Cell-surface glycoproteins of human RS4;11 B-ALL cells carrying a scrambled control guide [1-286 of 572]

RS4;11 is a B-cell precursor acute lymphoblastic leukemia line with an MLL-AF4 (KMT2A-AFF1) fusion. These cells carry a non-targeting scrambled guide and serve as the control in an experiment that depleted CD72, a B-cell surface receptor proposed as a CAR-T target. Surface glycoproteins were biotin-tagged on live cells, pulled down on neutravidin beads and measured by label-free mass spectrometry.

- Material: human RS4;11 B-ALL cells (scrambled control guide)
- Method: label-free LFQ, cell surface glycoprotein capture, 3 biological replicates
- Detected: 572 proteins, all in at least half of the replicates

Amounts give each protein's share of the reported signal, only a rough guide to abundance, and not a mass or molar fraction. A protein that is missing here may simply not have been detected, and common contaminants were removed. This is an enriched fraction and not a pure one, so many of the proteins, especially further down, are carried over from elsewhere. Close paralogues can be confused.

1. Amino acid transporter heavy chain SLC3A2 (SLC3A2) [8.2%, usual location: apical cell membrane and cell membrane]
2. Large neutral amino acids transporter small subunit 1 (SLC7A5) [7%, usual location: apical cell membrane and cell membrane]
3. HLA class I histocompatibility antigen, A alpha chain (HLA-A) [6.5%, usual location: cell membrane and endoplasmic reticulum]
4. Basigin (BSG) [3.7%, usual location: melanosome and cell membrane]
5. CD99 antigen (CD99) [3.3%, usual location: membrane]
6. Integrin alpha-4 (ITGA4) [2.7%, usual location: membrane]
7. Sodium/potassium-transporting ATPase subunit beta-3 (ATP1B3) [2.5%, usual location: apical cell membrane and basolateral cell membrane]
8. Transferrin receptor protein 1 (TFRC) [2.2%, usual location: cell membrane and melanosome]
9. HLA class I histocompatibility antigen, B alpha chain (HLA-B) [2.1%, usual location: cell membrane and endoplasmic reticulum]
10. Putative elongation factor 1-alpha-like 3 (EEF1A1P5/EEF1A1) [1.8%, usual location: cytoplasm]
11. High affinity cationic amino acid transporter 1 (SLC7A1) [1.7%, usual location: cell membrane]
12. ADP-ribosyl cyclase/cyclic ADP-ribose hydrolase 1 (CD38) [1.7%, usual location: cell surface and membrane]
13. Integrin beta-1 (ITGB1) [1.7%, usual location: cell membrane and cell projection]
14. Actin, cytoplasmic 2 (ACTG1) [1.6%, usual location: cytoplasm and cytoskeleton]
15. Tubulin beta-4B chain (TUBB4B) [1.2%, usual location: cytoplasm and cytoskeleton]
16. VWFA and cache domain-containing protein 1 (CACHD1) [1.2%, usual location: membrane]
17. Tubulin alpha-1A chain (TUBA1A/TUBA3E) [1.2%, usual location: cytoplasm and cytoskeleton]
18. CD44 antigen (CD44) [1.2%, usual location: cell membrane and cell projection]
19. Leukosialin (SPN) [1.2%, usual location: membrane and cell projection]
20. Neutral amino acid transporter B(0) (SLC1A5) [1.1%, usual location: cell membrane and melanosome]
21. Heterogeneous nuclear ribonucleoprotein U (HNRNPU) [1.1%, usual location: nucleus and chromosome]
22. Equilibrative nucleoside transporter 1 (SLC29A1) [0.97%, usual location: basolateral cell membrane and apical cell membrane]
23. Inactive tyrosine-protein kinase 7 (PTK7) [0.87%, usual location: membrane and cell junction]
24. Sodium/potassium-transporting ATPase subunit alpha-1 (ATP1A1) [0.85%, usual location: cell membrane and basolateral cell membrane]
25. Disintegrin and metalloproteinase domain-containing protein 10 (ADAM10) [0.84%, usual location: cell membrane and Golgi]
26. Cell surface glycoprotein MUC18 (MCAM) [0.82%, usual location: membrane]
27. B-lymphocyte antigen CD19 (CD19) [0.69%, usual location: cell membrane and membrane raft]
28. Plexin-B2 (PLXNB2) [0.62%, usual location: cell membrane]
29. Heat shock cognate 71 kDa protein (HSPA8) [0.53%, usual location: cytoplasm and melanosome]
30. Galectin-9 (LGALS9) [0.53%, usual location: cytoplasm and nucleus]
31. Large ribosomal subunit protein eL13 (RPL13) [0.51%, usual location: cytoplasm]
32. Integrin alpha-5 (ITGA5) [0.48%, usual location: cell membrane and cell junction]
33. Ubiquitin-ribosomal protein eS31 fusion protein (RPS27A/UBA52/UBB/…) [0.48%, usual location: cytoplasm and nucleus]
34. Heat shock protein HSP 90-beta (HSP90AB1) [0.47%, usual location: cytoplasm and melanosome]
35. Equilibrative nucleobase transporter 1 (SLC43A3) [0.46%, usual location: basolateral cell membrane]
36. CD59 glycoprotein (CD59) [0.42%, usual location: cell membrane and secreted]
37. Beta-2-microglobulin (B2M) [0.41%, usual location: secreted and cell surface]
38. ADP/ATP translocase 2 (SLC25A5) [0.39%, usual location: mitochondrion and membrane]
39. Ephrin type-A receptor 3 (EPHA3) [0.39%, usual location: cell membrane and secreted]
40. Multidrug resistance-associated protein 1 (ABCC1) [0.39%, usual location: cell membrane and basolateral cell membrane]
41. ATP-binding cassette sub-family C member 4 (ABCC4) [0.38%, usual location: basolateral cell membrane and apical cell membrane]
42. HLA class II histocompatibility antigen, DRB1 beta chain (HLA-DRB1) [0.36%, usual location: cell membrane and endoplasmic reticulum]
43. Adhesion G protein-coupled receptor E5 (ADGRE5) [0.35%, usual location: cell membrane and secreted]
44. Large ribosomal subunit protein uL30 (RPL7) [0.35%, usual location: cytoplasm]
45. C-X-C chemokine receptor type 4 (CXCR4) [0.34%, usual location: cell membrane and cell junction]
46. Large ribosomal subunit protein uL16 (RPL10) [0.34%, usual location: cytoplasm]
47. Tubulin beta chain (TUBB) [0.33%, usual location: cytoplasm and cytoskeleton]
48. Insulin receptor (INSR) [0.33%, usual location: cell membrane and late endosome]
49. Small ribosomal subunit protein uS3 (RPS3) [0.32%, usual location: cytoplasm and nucleus]
50. Platelet-derived growth factor receptor beta (PDGFRB) [0.32%, usual location: cell membrane and cytoplasmic vesicle]
51. Methylcrotonoyl-CoA carboxylase beta chain, mitochondrial (MCCC2) [0.3%, usual location: mitochondrion]
52. Leukocyte surface antigen CD47 (CD47) [0.3%, usual location: cell membrane]
53. HLA class I histocompatibility antigen, C alpha chain (HLA-C) [0.3%, usual location: cell membrane and endoplasmic reticulum]
54. Endoglin (ENG) [0.29%, usual location: cell membrane]
55. CD48 antigen (CD48) [0.29%, usual location: cell membrane and membrane raft]
56. Poly [ADP-ribose] polymerase 1 (PARP1) [0.29%, usual location: chromosome and nucleus]
57. 60 kDa heat shock protein, mitochondrial (HSPD1) [0.29%, usual location: mitochondrion]
58. Ephrin-B2 (EFNB2) [0.28%, usual location: cell membrane and cell junction]
59. Small ribosomal subunit protein uS4 (RPS9) [0.28%, usual location: cytoplasm and nucleus]
60. GTP-binding nuclear protein Ran (RAN) [0.28%, usual location: nucleus and cytoplasm]
61. Large ribosomal subunit protein uL4 (RPL4) [0.27%, usual location: cytoplasm]
62. Immunoglobulin superfamily member 8 (IGSF8) [0.27%, usual location: cell membrane]
63. ATP synthase F(1) complex subunit alpha, mitochondrial (ATP5F1A) [0.27%, usual location: mitochondrion and cell membrane]
64. Sodium-coupled neutral amino acid transporter 5 (SLC38A5) [0.27%, usual location: cell membrane]
65. Roundabout homolog 1 (ROBO1) [0.26%, usual location: cell membrane and cell projection]
66. Sodium bicarbonate cotransporter 3 (SLC4A7) [0.25%, usual location: basolateral cell membrane and apical cell membrane]
67. HLA class II histocompatibility antigen, DP beta 1 chain (HLA-DPB1) [0.25%, usual location: cell membrane and endoplasmic reticulum]
68. Intercellular adhesion molecule 2 (ICAM2) [0.23%, usual location: membrane and cell projection]
69. Cell adhesion molecule 4 (CADM4) [0.23%, usual location: membrane]
70. Small ribosomal subunit protein uS17 (RPS11) [0.22%, usual location: cytoplasm and nucleus]
71. Small ribosomal subunit protein uS11 (RPS14) [0.22%, usual location: cytoplasm and nucleus]
72. Heat shock protein HSP 90-alpha (HSP90AA1) [0.21%, usual location: nucleus and cytoplasm]
73. Propionyl-CoA carboxylase alpha chain, mitochondrial (PCCA) [0.21%, usual location: mitochondrion]
74. Tumor necrosis factor receptor superfamily member 8 (TNFRSF8) [0.21%, usual location: cell membrane and cytoplasm]
75. Nucleophosmin (NPM1) [0.2%, usual location: nucleus and nucleolus]
76. Small ribosomal subunit protein uS5 (RPS2) [0.2%, usual location: cytoplasm and nucleus]
77. Plexin-D1 (PLXND1) [0.2%, usual location: cell membrane and cell projection]
78. Small ribosomal subunit protein eS27 (RPS27) [0.2%, usual location: cytoplasm and nucleus]
79. Small ribosomal subunit protein eS1 (RPS3A) [0.2%, usual location: cytoplasm and nucleus]
80. Junction plakoglobin (JUP) [0.19%, usual location: cell junction and adherens junction]
81. Heterogeneous nuclear ribonucleoprotein M (HNRNPM) [0.19%, usual location: nucleus and nucleolus]
82. Tetraspanin-14 (TSPAN14) [0.18%, usual location: cell membrane]
83. Solute carrier family 12 member 2 (SLC12A2) [0.17%, usual location: basolateral cell membrane]
84. Vimentin (VIM) [0.17%, usual location: cytoplasm and cytoskeleton]
85. Peroxiredoxin-1 (PRDX1) [0.17%, usual location: cytoplasm and melanosome]
86. Neuroplastin (NPTN) [0.17%, usual location: cell membrane and postsynaptic density]
87. Exportin-2 (CSE1L) [0.17%, found in 2 of 3, usual location: cytoplasm and nucleus]
88. Metal cation symporter ZIP14 (SLC39A14) [0.16%, usual location: cell membrane and apical cell membrane]
89. B-cell receptor CD22 (CD22) [0.16%, usual location: cell membrane]
90. DNA topoisomerase 2-beta (TOP2B) [0.15%, usual location: nucleus and nucleolus]
91. Solute carrier family 2, facilitated glucose transporter member 1 (SLC2A1) [0.15%, usual location: cell membrane and melanosome]
92. Small ribosomal subunit protein uS12 (RPS23) [0.15%, usual location: cytoplasm and cytosol]
93. Ephrin type-B receptor 4 (EPHB4) [0.15%, usual location: cell membrane]
94. rRNA 2'-O-methyltransferase fibrillarin (FBL) [0.15%, usual location: nucleus and nucleolus]
95. Endosialin (CD248) [0.14%, usual location: membrane]
96. Stress-70 protein, mitochondrial (HSPA9) [0.14%, usual location: mitochondrion and nucleus]
97. Integrin beta-7 (ITGB7) [0.14%, usual location: cell membrane]
98. Large ribosomal subunit protein uL5 (RPL11) [0.14%, usual location: nucleus and nucleolus]
99. Large ribosomal subunit protein uL14 (RPL23) [0.14%, usual location: cytoplasm]
100. Exocyst complex component 4 (EXOC4) [0.14%, usual location: midbody and midbody ring]
101. Large ribosomal subunit protein eL19 (RPL19) [0.14%, usual location: cytoplasm]
102. Receptor-type tyrosine-protein phosphatase alpha (PTPRA) [0.13%, usual location: cell membrane and cell junction]
103. Large ribosomal subunit protein eL14 (RPL14) [0.13%, usual location: cytoplasm]
104. Sodium-dependent multivitamin transporter (SLC5A6) [0.13%, usual location: cell membrane and apical cell membrane]
105. Cadherin-2 (CDH2) [0.12%, usual location: cell membrane and sarcolemma]
106. Non-POU domain-containing octamer-binding protein (NONO) [0.12%, usual location: nucleus and nucleolus]
107. Cytochrome c oxidase subunit 5A, mitochondrial (COX5A) [0.12%, usual location: mitochondrion]
108. Interleukin-7 receptor subunit alpha (IL7R) [0.12%, usual location: cell membrane and secreted]
109. Dystroglycan 1 (DAG1) [0.12%, usual location: secreted and extracellular space]
110. Glycophorin-C (GYPC) [0.11%, usual location: cell membrane]
111. Heterogeneous nuclear ribonucleoproteins A2/B1 (HNRNPA2B1) [0.11%, usual location: nucleus and nucleoplasm]
112. Large ribosomal subunit protein uL13 (RPL13A) [0.11%, usual location: cytoplasm]
113. Large ribosomal subunit protein eL8 (RPL7A) [0.11%, usual location: cytoplasm]
114. Nectin-2 (NECTIN2) [0.11%, usual location: cell membrane]
115. Teneurin-3 (TENM3) [0.11%, usual location: cell membrane and cell projection]
116. Neural cell adhesion molecule 1 (NCAM1) [0.11%, usual location: cell membrane and secreted]
117. Clathrin heavy chain 1 (CLTC) [0.11%, usual location: cytoplasmic vesicle membrane and membrane]
118. Frizzled-2 (FZD2) [0.11%, usual location: membrane and cell membrane]
119. Large ribosomal subunit protein eL21 (RPL21) [0.11%, usual location: cytoplasm and cytosol]
120. Junctional adhesion molecule A (F11R) [0.11%, usual location: cell junction and tight junction]
121. Heterogeneous nuclear ribonucleoprotein K (HNRNPK) [0.11%, usual location: cytoplasm and nucleus]
122. Small ribosomal subunit protein eS6 (RPS6) [0.11%, usual location: cytoplasm and nucleus]
123. Melanotransferrin (MELTF) [0.11%, usual location: cell membrane]
124. Small ribosomal subunit protein uS8 (RPS15A) [0.11%, usual location: cytoplasm and nucleus]
125. Heterogeneous nuclear ribonucleoprotein A3 (HNRNPA3) [0.1%, usual location: nucleus]
126. Signaling lymphocytic activation molecule (SLAMF1) [0.1%, usual location: cell membrane and secreted]
127. Sodium-dependent phosphate transporter 2 (SLC20A2) [0.1%, usual location: cell membrane and apical cell membrane]
128. Heat shock protein beta-1 (HSPB1) [0.1%, usual location: cytoplasm and nucleus]
129. High mobility group protein B1 (HMGB1) [0.1%, usual location: nucleus and chromosome]
130. Chromatin target of PRMT1 protein (CHTOP) [0.098%, usual location: nucleus and nucleolus]
131. Large ribosomal subunit protein uL15 (RPL27A) [0.098%, usual location: cytoplasm]
132. Lamin-B1 (LMNB1) [0.097%, usual location: nucleus]
133. Endoplasmic reticulum chaperone BiP (HSPA5) [0.097%, usual location: endoplasmic reticulum and melanosome]
134. Receptor-type tyrosine-protein phosphatase gamma (PTPRG) [0.097%, usual location: membrane]
135. Anoctamin-6 (ANO6) [0.095%, usual location: cell membrane]
136. Carboxypeptidase M (CPM) [0.094%, usual location: cell membrane]
137. Peptidyl-prolyl cis-trans isomerase A (PPIA) [0.094%, usual location: cytoplasm and secreted]
138. Prohibitin-2 (PHB2) [0.094%, usual location: mitochondrion and cytoplasm]
139. Dolichyl-diphosphooligosaccharide--protein glycosyltransferase subunit 1 (RPN1) [0.094%, usual location: endoplasmic reticulum and melanosome]
140. Neogenin (NEO1) [0.093%, usual location: cell membrane]
141. Kunitz-type protease inhibitor 1 (SPINT1) [0.093%, usual location: secreted and cytoplasm]
142. Cell cycle control protein 50A (TMEM30A) [0.092%, usual location: membrane and cell membrane]
143. Large ribosomal subunit protein eL18 (RPL18) [0.092%, usual location: cytoplasm and cytosol]
144. Large ribosomal subunit protein eL28 (RPL28) [0.091%, usual location: cytoplasm]
145. DNA-dependent protein kinase catalytic subunit (PRKDC) [0.091%, usual location: nucleus and nucleolus]
146. Pyruvate kinase PKM (PKM) [0.089%, usual location: cytoplasm and nucleus]
147. Propionyl-CoA carboxylase beta chain, mitochondrial (PCCB) [0.089%, usual location: mitochondrion]
148. Choline transporter-like protein 2 (SLC44A2) [0.089%, usual location: cell membrane and mitochondrion]
149. Elongation factor Tu, mitochondrial (TUFM) [0.088%, usual location: mitochondrion]
150. Large ribosomal subunit protein eL24 (RPL24) [0.088%, usual location: cytoplasm]
151. Heterogeneous nuclear ribonucleoproteins C1/C2 (HNRNPC) [0.086%, usual location: nucleus]
152. Myosin-9 (MYH9) [0.084%, usual location: cytoplasm and cytoskeleton]
153. Histone H1.2 (H1-2/H1-3) [0.083%, usual location: nucleus and chromosome]
154. Lymphocyte antigen 75 (LY75) [0.083%, usual location: membrane]
155. Protein disulfide-isomerase A3 (PDIA3) [0.081%, usual location: endoplasmic reticulum and melanosome]
156. Semaphorin-4D (SEMA4D) [0.08%, usual location: cell membrane]
157. Glyceraldehyde-3-phosphate dehydrogenase (GAPDH) [0.08%, usual location: cytoplasm and cytosol]
158. Thyroid hormone receptor-associated protein 3 (THRAP3) [0.079%, usual location: nucleus and nucleoplasm]
159. Small ribosomal subunit protein eS4, X isoform (RPS4X/RPS4Y2) [0.077%, usual location: cytoplasm and nucleus]
160. Small ribosomal subunit protein uS9 (RPS16) [0.076%, usual location: cytoplasm and nucleus]
161. Elongation factor 2 (EEF2) [0.075%, usual location: cytoplasm and nucleus]
162. Reduced folate transporter (SLC19A1) [0.075%, usual location: cell membrane and apical cell membrane]
163. Receptor-type tyrosine-protein phosphatase F (PTPRF) [0.074%, usual location: membrane]
164. Scavenger receptor class B member 1 (SCARB1) [0.074%, usual location: cell membrane and membrane]
165. Thy-1 membrane glycoprotein (THY1) [0.073%, usual location: cell membrane]
166. Transcription intermediary factor 1-beta (TRIM28) [0.073%, usual location: nucleus]
167. Solute carrier family 2, facilitated glucose transporter member 5 (SLC2A5) [0.072%, usual location: apical cell membrane and cell membrane]
168. Ephrin-B1 (EFNB1) [0.072%, usual location: cell membrane and membrane raft]
169. Large ribosomal subunit protein uL24 (RPL26/RPL26L1) [0.071%, usual location: cytoplasm]
170. Guanine nucleotide-binding protein G(i) subunit alpha-2 (GNAI2) [0.071%, usual location: cytoplasm and cytoskeleton]
171. Cytochrome c oxidase subunit 4 isoform 1, mitochondrial (COX4I1) [0.071%, usual location: mitochondrion]
172. Enhancer of rudimentary homolog (ERH) [0.07%, usual location: nucleus]
173. Metal transporter CNNM3 (CNNM3) [0.07%, usual location: cell membrane]
174. Splicing factor, proline- and glutamine-rich (SFPQ) [0.069%, usual location: nucleus and cytoplasm]
175. Heterogeneous nuclear ribonucleoprotein H (HNRNPH1) [0.069%, usual location: nucleus and nucleoplasm]
176. ATP synthase F(1) complex subunit gamma, mitochondrial (ATP5F1C) [0.067%, usual location: mitochondrion]
177. Heterogeneous nuclear ribonucleoprotein A1 (HNRNPA1) [0.067%, usual location: nucleus and cytoplasm]
178. Small ribosomal subunit protein uS10 (RPS20) [0.065%, usual location: cytoplasm]
179. Insulin-like growth factor 1 receptor (IGF1R) [0.065%, usual location: cell membrane]
180. Lymphocyte function-associated antigen 3 (CD58) [0.064%, usual location: cell membrane]
181. Elongation factor 1-delta (EEF1D) [0.064%, usual location: nucleus]
182. Polypeptide N-acetylgalactosaminyltransferase 2 (GALNT2) [0.064%, usual location: Golgi and secreted]
183. Y+L amino acid transporter 2 (SLC7A6) [0.063%, usual location: cell membrane]
184. Nectin-1 (NECTIN1) [0.062%, usual location: cell membrane and cell junction]
185. Small ribosomal subunit protein uS7 (RPS5) [0.062%, usual location: cytoplasm and nucleus]
186. Small ribosomal subunit protein eS25 (RPS25) [0.061%, usual location: cytoplasm]
187. Nucleolin (NCL) [0.061%, usual location: nucleus and nucleolus]
188. Solute carrier family 25 member 3 (SLC25A3) [0.061%, usual location: mitochondrion]
189. Tubulin beta-8 chain (TUBB8) [0.061%, usual location: cytoplasm and cytoskeleton]
190. Neutral amino acid transporter A (SLC1A4) [0.061%, usual location: membrane and melanosome]
191. Volume-regulated anion channel subunit LRRC8C (LRRC8C) [0.059%, usual location: cell membrane and endoplasmic reticulum]
192. Endothelial cell-selective adhesion molecule (ESAM) [0.059%, usual location: cell junction and adherens junction]
193. Large ribosomal subunit protein uL22 (RPL17) [0.058%, usual location: cytoplasm]
194. Leukocyte-associated immunoglobulin-like receptor 1 (LAIR1) [0.058%, usual location: cell membrane]
195. Neuropilin-2 (NRP2) [0.057%, usual location: membrane and secreted]
196. Probable ATP-dependent RNA helicase DDX5 (DDX5) [0.056%, usual location: nucleus and nucleolus]
197. Non-selective voltage-gated ion channel VDAC2 (VDAC2) [0.056%, usual location: mitochondrion and membrane]
198. Cytochrome b-c1 complex subunit 2, mitochondrial (UQCRC2) [0.056%, usual location: mitochondrion]
199. Sodium-dependent phosphate transporter 1 (SLC20A1) [0.056%, usual location: cell membrane]
200. Poly(rC)-binding protein 1 (PCBP1) [0.054%, usual location: nucleus and cytoplasm]
201. Podocalyxin (PODXL) [0.054%, usual location: apical cell membrane and cell projection]
202. Small ribosomal subunit protein uS15 (RPS13) [0.053%, usual location: cytoplasm and nucleus]
203. ATP synthase F(1) complex subunit beta, mitochondrial (ATP5F1B) [0.053%, usual location: mitochondrion]
204. Dipeptidase 1 (DPEP1) [0.053%, usual location: apical cell membrane and cell projection]
205. E3 ubiquitin-protein ligase UHRF1 (UHRF1) [0.053%, usual location: nucleus]
206. Golgi apparatus protein 1 (GLG1) [0.053%, usual location: Golgi and cytoplasm]
207. Small ribosomal subunit protein eS26 (RPS26/RPS26P11) [0.052%, usual location: cytoplasm and cytosol]
208. Heterogeneous nuclear ribonucleoprotein L (HNRNPL) [0.051%, usual location: nucleus and nucleoplasm]
209. Ras-related C3 botulinum toxin substrate 1 (RAC1/RAC3) [0.051%, usual location: cell membrane and melanosome]
210. Heterogeneous nuclear ribonucleoprotein F (HNRNPF) [0.05%, usual location: nucleus and nucleoplasm]
211. Small ribosomal subunit protein RACK1 (RACK1) [0.05%, usual location: cell membrane and cytoplasm]
212. Polypyrimidine tract-binding protein 1 (PTBP1) [0.05%, usual location: nucleus]
213. Large ribosomal subunit protein uL18 (RPL5) [0.05%, usual location: cytoplasm and nucleus]
214. Large ribosomal subunit protein eL20 (RPL18A) [0.05%, usual location: cytoplasm]
215. Fatty acid synthase (FASN) [0.05%, usual location: cytoplasm and melanosome]
216. Sodium-coupled neutral amino acid symporter 1 (SLC38A1) [0.049%, usual location: cell membrane]
217. Nucleolar RNA helicase 2 (DDX21) [0.049%, usual location: nucleus and nucleolus]
218. Choline/ethanolamine transporter FLVCR1 (FLVCR1) [0.048%, usual location: cell membrane and mitochondrion]
219. Proton-coupled zinc antiporter SLC30A1 (SLC30A1) [0.048%, usual location: cell membrane and basolateral cell membrane]
220. Large ribosomal subunit protein eL32 (RPL32) [0.048%, usual location: cytoplasm]
221. HLA class II histocompatibility antigen, DR alpha chain (HLA-DRA) [0.046%, usual location: cell membrane and endoplasmic reticulum]
222. Endoplasmin (HSP90B1) [0.045%, usual location: endoplasmic reticulum and sarcoplasmic reticulum lumen]
223. Immunoglobulin lambda-like polypeptide 1 (IGLL1) [0.045%, usual location: endoplasmic reticulum and secreted]
224. Histone H1.5 (H1-5) [0.045%, usual location: nucleus and chromosome]
225. T-complex protein 1 subunit delta (CCT4) [0.044%, usual location: cytoplasm and melanosome]
226. CD166 antigen (ALCAM) [0.044%, usual location: cell membrane and cell projection]
227. Actin, alpha skeletal muscle (ACTA1/ACTC1/ACTG2/…) [0.044%, usual location: cytoplasm and cytoskeleton]
228. T-complex protein 1 subunit beta (CCT2) [0.043%, usual location: cytoplasm]
229. Large neutral amino acids transporter small subunit 3 (SLC43A1) [0.043%, usual location: cell membrane and apical cell membrane]
230. Small ribosomal subunit protein uS13 (RPS18) [0.042%, usual location: cytoplasm]
231. Neurogenic locus notch homolog protein 1 (NOTCH1) [0.042%, usual location: cell membrane and late endosome membrane]
232. Matrin-3 (MATR3) [0.041%, usual location: nucleus]
233. Embigin (EMB) [0.041%, usual location: cell membrane and synapse]
234. Alpha-enolase (ENO1) [0.041%, usual location: cytoplasm and cell membrane]
235. Cytochrome c oxidase subunit 6C (COX6C) [0.041%, usual location: mitochondrion]
236. Signaling threshold-regulating transmembrane adapter 1 (SIT1) [0.04%, usual location: cell membrane]
237. Cationic amino acid transporter 2 (SLC7A2) [0.04%, usual location: cell membrane]
238. Ras-related protein Rap-1A (RAP1A/RAP1B) [0.04%, usual location: cell membrane and cytoplasm]
239. HLA class II histocompatibility antigen gamma chain (CD74) [0.04%, usual location: cell membrane and endoplasmic reticulum]
240. Bifunctional phosphoribosylaminoimidazole carboxylase/phosphoribosylaminoimidazole succinocarboxamide synthetase (PAICS) [0.04%]
241. Basal cell adhesion molecule (BCAM) [0.039%, usual location: cell membrane]
242. Fructose-bisphosphate aldolase A (ALDOA) [0.039%, usual location: cytoplasm and myofibril]
243. D-3-phosphoglycerate dehydrogenase (PHGDH) [0.039%]
244. Junctional adhesion molecule C (JAM3) [0.038%, usual location: cell membrane and cell junction]
245. Small ribosomal subunit protein eS8 (RPS8) [0.038%, usual location: cytoplasm and membrane]
246. Lysosome-associated membrane glycoprotein 1 (LAMP1) [0.038%, usual location: lysosome and endosome membrane]
247. Platelet endothelial cell adhesion molecule (PECAM1) [0.038%, usual location: cell membrane and membrane raft]
248. 5'-nucleotidase (NT5E) [0.038%, usual location: cell membrane]
249. Reticulon-4 receptor (RTN4R) [0.038%, usual location: cell membrane and membrane raft]
250. Large ribosomal subunit protein eL38 (RPL38) [0.038%, usual location: cytoplasm]
251. Small ribosomal subunit protein eS7 (RPS7) [0.037%, usual location: cytoplasm and cytoskeleton]
252. Eukaryotic initiation factor 4A-I (EIF4A1/EIF4A2) [0.037%, usual location: cytoplasm and perinuclear region]
253. Elongation factor 1-gamma (EEF1G) [0.036%]
254. CD151 antigen (CD151) [0.035%, usual location: cell membrane]
255. Immunoglobulin superfamily member 3 (IGSF3) [0.035%, usual location: membrane]
256. ADP/ATP translocase 3 (SLC25A6) [0.035%, usual location: mitochondrion and membrane]
257. Desmoplakin (DSP) [0.034%, usual location: cell junction and desmosome]
258. Sodium/potassium-transporting ATPase subunit alpha-3 (ATP1A3) [0.034%, usual location: cell membrane]
259. H/ACA ribonucleoprotein complex subunit DKC1 (DKC1) [0.033%, usual location: nucleus and nucleolus]
260. RNA-binding protein 39 (RBM39) [0.033%, usual location: nucleus]
261. B-cell differentiation antigen CD72 (CD72) [0.033%, usual location: membrane]
262. U1 small nuclear ribonucleoprotein 70 kDa (SNRNP70) [0.033%, usual location: nucleus and nucleoplasm]
263. Porimin (TMEM123) [0.033%, usual location: membrane]
264. Calnexin (CANX) [0.032%, usual location: endoplasmic reticulum and mitochondrion]
265. Large ribosomal subunit protein uL3 (RPL3) [0.032%, usual location: nucleus and nucleolus]
266. Sodium/myo-inositol cotransporter (SLC5A3) [0.032%, usual location: apical cell membrane and basolateral cell membrane]
267. Urokinase plasminogen activator surface receptor (PLAUR) [0.032%, usual location: cell membrane and cell projection]
268. Monocarboxylate transporter 1 (SLC16A1) [0.032%, usual location: cell membrane and basolateral cell membrane]
269. Pannexin-1 (PANX1) [0.032%, usual location: cell membrane and endoplasmic reticulum]
270. ATP-dependent RNA helicase DDX3X (DDX3X/DDX3Y) [0.031%, usual location: cell membrane and nucleus]
271. Matrix metalloproteinase-14 (MMP14) [0.031%, usual location: cell membrane and melanosome]
272. DnaJ homolog subfamily A member 1 (DNAJA1) [0.03%, usual location: membrane and cytoplasm]
273. Prohibitin 1 (PHB1) [0.03%, usual location: mitochondrion and nucleus]
274. Disintegrin and metalloproteinase domain-containing protein 17 (ADAM17) [0.03%, usual location: cell membrane]
275. 14-3-3 protein zeta/delta (YWHAZ) [0.03%, usual location: cytoplasm and melanosome]
276. Cytochrome c oxidase subunit 2 (MT-CO2) [0.03%, usual location: mitochondrion]
277. Anion exchange protein 2 (SLC4A2) [0.03%, usual location: apical cell membrane and basolateral cell membrane]
278. Polyadenylate-binding protein 1 (PABPC1/PABPC3) [0.03%, usual location: cytoplasm and stress granule]
279. Small nuclear ribonucleoprotein Sm D1 (SNRPD1) [0.03%, usual location: cytoplasm and cytosol]
280. Protocadherin-9 (PCDH9) [0.029%, usual location: cell membrane]
281. Plexin-B1 (PLXNB1) [0.029%, usual location: cell membrane and secreted]
282. Heterogeneous nuclear ribonucleoprotein D0 (HNRNPD) [0.029%, usual location: nucleus and cytoplasm]
283. Large ribosomal subunit protein eL33 (RPL35A) [0.029%, found in 2 of 3, usual location: cytoplasm]
284. Choline transporter-like protein 1 (SLC44A1) [0.029%, usual location: cell membrane and mitochondrion]
285. Profilin-1 (PFN1) [0.029%, usual location: cytoplasm and cytoskeleton]
286. Small ribosomal subunit protein eS19 (RPS19) [0.029%, usual location: cytoplasm and nucleus]

Amino-acid transporters (SLC3A2, SLC7A5, SLC1A5, SLC7A1) and HLA class I lead the list, followed by B-lineage and leukemia-associated antigens such as CD19, CD38, CD99, CD44 and PTK7. Ribosomal proteins and heat-shock proteins are intracellular carry-over from the capture, not surface proteins. Values are each protein's share of the total measured signal, not absolute amounts.